== High affinity cationic amino acid transporter 1 (Slc7a1) in Cricetulus griseus ==

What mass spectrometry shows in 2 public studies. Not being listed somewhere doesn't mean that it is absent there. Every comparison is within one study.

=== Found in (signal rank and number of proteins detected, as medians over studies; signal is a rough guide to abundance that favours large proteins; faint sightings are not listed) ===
- CHO-K1GS cells	#1600 of 4700 (1 study)
- CHO-K1 cells	#1900 of 5000 (2 studies, 1600 to 2200)

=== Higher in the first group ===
- non-antibody-producing CHO-K1GS cells grown in shake-flask culture | stationary phase (168 h) vs exponential growth phase (96 h) | 1.7x (n=4)